**Rattus norvegicus Pyruvate kinase (A0ABK0LH17)**

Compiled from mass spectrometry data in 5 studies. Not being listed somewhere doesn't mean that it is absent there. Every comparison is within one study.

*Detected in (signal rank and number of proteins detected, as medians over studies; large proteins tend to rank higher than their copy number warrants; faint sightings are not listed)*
PC12 cells: #20 of 3900 (1 study)
INS-1E cells: #18 of 2500 (1 study)
biotube graft: #88 of 1600 (1 study)
cardiomyocyte-neuron co-culture: #760 of 2500 (1 study)

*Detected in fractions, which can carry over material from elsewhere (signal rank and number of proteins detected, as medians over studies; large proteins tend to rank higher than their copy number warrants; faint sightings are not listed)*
cardiomyocytes, membranes and myofilaments: #250 of 1500 (1 study)